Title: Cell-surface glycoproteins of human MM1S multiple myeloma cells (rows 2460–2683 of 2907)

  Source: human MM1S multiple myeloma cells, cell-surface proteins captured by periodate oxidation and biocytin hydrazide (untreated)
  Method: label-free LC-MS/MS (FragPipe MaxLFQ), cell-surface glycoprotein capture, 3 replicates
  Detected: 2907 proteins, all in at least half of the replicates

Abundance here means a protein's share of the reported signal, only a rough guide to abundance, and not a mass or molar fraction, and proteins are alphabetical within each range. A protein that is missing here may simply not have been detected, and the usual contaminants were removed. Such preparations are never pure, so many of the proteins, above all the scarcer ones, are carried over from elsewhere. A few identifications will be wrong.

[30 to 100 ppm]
  AASDHPPT
  AASS
  AATF
  ACAA1
  ADAM15
  AK6
  ANAPC7
  AP1S1
  APEH
  APOL2
  APTX
  ARFGEF1
  ARIH2
  ARMC10
  ASCC2
  ATP5ME
  ATP6AP2
  ATP6V0C
  ATP8B2
  AURKB
  BAIAP2L1
  BIRC6
  BLTP1
  BZW1
  CABLES1
  CAPN2
  CAPNS1
  CDC42BPA
  CDC73
  CDON
  CEMIP2
  CHD2
  CHST14
  CIRBP
  CLASP1
  CMAS
  CNOT6L
  COMT
  COPS7B
  COQ5
  COX7C
  CPSF3
  CSGALNACT2
  CSNK1A1
  CUTA
  DDX31
  DENND10
  DHX16
  DHX37
  DHX38
  DHX8
  DIP2B
  DMAP1
  DNAJC2
  DOCK11
  DOCK9
  DPP3
  ECHDC1
  EDEM1
  EFHD2
  EIF5
  ENDOD1
  EXOC5
  FAM234B
  FASTKD5
  FRYL
  GFRA1
  GLDC
  GLT8D1
  GMFG
  GMPPA
  GNS
  GPATCH4
  GSK3B
  HGH1
  HPCAL1
  IDI1
  IFIT5
  INTS7
  IRAG2
  IREB2
  ISG20L2
  ISOC2
  ITGB2
  KCNAB2
  KIAA0319L
  KLC1
  LACTB
  LRP8
  LRRC57
  LRRC8B
  LRWD1
  LTA4H
  MBD2
  METTL13
  MRPL47
  MRPL48
  MRPS28
  MT-ND5
  MTPAP
  MTR
  MYO9B
  NARS2
  NAT1
  NAXE
  NCF2
  NCF4
  NCKIPSD
  NDUFAF1
  NEU1
  NIPBL
  NOL10
  NT5DC1
  NVL
  ORC5
  OXNAD1
  OXSM
  PACC1
  PAFAH1B3
  PALS2
  PAPOLA
  PDK3
  PFDN5
  PGPEP1
  PHKA1
  PHKB
  PI4K2A
  PI4KB
  PIGO
  PIK3CG
  PIP4K2A
  PITPNB
  PML
  PMPCA
  PNPLA6
  POLR1E
  POLR2E
  POLR3A
  PPM1L
  PPP3R1
  PRKAG1
  PRPF39
  PSAT1
  PSMD10
  PTCD1
  PTPRD
  PUM1
  RABGAP1L
  RALA
  RB1
  RBM12B
  RBM5
  RDH11
  RHOT1
  RHOT2
  RING1
  RIOX2
  RPA2
  RPS21
  RRP7A
  RUFY3
  SAFB
  SAMD9L
  SASH3
  SCYL3
  SEH1L
  SELENOO
  SEMA6D
  SESN2
  SF3B5
  SHCBP1
  SIL1
  SLC12A4
  SLC20A2
  SLC30A6
  SLC35A1
  SLC38A10
  SMAP2
  SMARCD1
  SMARCE1
  SMU1
  SNRPB2
  SNTB2
  SPG21
  STAT5B
  STBD1
  STRAP
  STX5
  STXBP3
  SUMO1
  TCAF2
  TELO2
  THUMPD1
  TIMM29
  TMEM184B
  TMEM245
  TMEM38B
  TNK2
  TOR1B
  TPCN1
  TPD52L2
  TPT1
  TRAPPC11
  TRAPPC8
  TRAPPC9
  TRPM7
  TRRAP
  TSN
  TTI1
  UAP1L1
  UBE2M
  UBE4B
  UGDH
  USP8
  UTP3
  VIRMA
  VKORC1L1
  VPS33A
  XPO6
  XYLT1
  YTHDC1
  YTHDF1
  YTHDF2
  ZDHHC5